**me2 (Malic enzyme), Xenopus tropicalis**

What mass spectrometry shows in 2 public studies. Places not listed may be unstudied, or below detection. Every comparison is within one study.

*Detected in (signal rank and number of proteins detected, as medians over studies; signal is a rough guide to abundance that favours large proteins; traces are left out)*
embryo [#350 of 1900 (1 study)]
toe tip [#1000 of 2300 (1 study)]
toe tip with claw [#1400 of 2100 (1 study)]
back skin [#1400 of 2100 (1 study)]

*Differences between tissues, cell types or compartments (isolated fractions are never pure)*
Xenopus tropicalis; clawless outer toe tips vs back skin: 2.3-fold higher (n=3)